**MYADM, Myeloid associated differentiation marker, Macaca fascicularis**

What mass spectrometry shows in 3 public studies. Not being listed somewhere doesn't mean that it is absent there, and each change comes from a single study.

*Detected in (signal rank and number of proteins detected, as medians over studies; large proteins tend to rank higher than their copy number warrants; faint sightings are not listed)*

  sperm  rank 230 of 1500 (1 study)
  spinal cord  rank 770 of 5200 (1 study)
  cerebral cortex  rank 890 of 5300 (1 study)

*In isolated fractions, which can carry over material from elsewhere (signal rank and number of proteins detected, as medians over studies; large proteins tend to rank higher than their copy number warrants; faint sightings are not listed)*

  cerebral cortex, synaptosomes  rank 760 of 7900 (1 study)